Resolvase OPG149 (OPG149) in Vaccinia virus

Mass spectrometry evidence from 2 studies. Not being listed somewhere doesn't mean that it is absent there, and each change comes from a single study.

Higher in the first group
• vaccinia virus 4 h vs 18 h mock, in human HFFF-TERT fibroblasts: 4.1x (n=3)
• vaccinia virus 18 h vs 18 h mock, in human HFFF-TERT fibroblasts: 26x (n=3)
• C6L-deleted vs wild-type vaccinia virus infection (12 h), in human HFFF-TERT fibroblasts: 2.1x (n=3)
• vvDD-IL15 vaccinia virus infection vs mock, in human PANC-1 pancreatic carcinoma cells: 3.6x (n=4)
• vvDD-IL2 vaccinia virus infection vs mock, in human PANC-1 pancreatic carcinoma cells: 2.7x (n=4)

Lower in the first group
• MG132 (from 2 h after infection) vs no MG132, in vaccinia virus infection at 12 h, in human HFFF-TERT fibroblasts: 1.7x (n=3)

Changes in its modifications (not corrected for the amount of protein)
• S13 phosphorylation (Q80HV3): vvDD-IL2 vaccinia virus infection vs mock, in human PANC-1 pancreatic carcinoma cells: 6.7x higher (n=4)
• S14 phosphorylation (Q80HV3): vvDD-IL2 vaccinia virus infection vs mock, in human PANC-1 pancreatic carcinoma cells: 1.7x higher (n=4)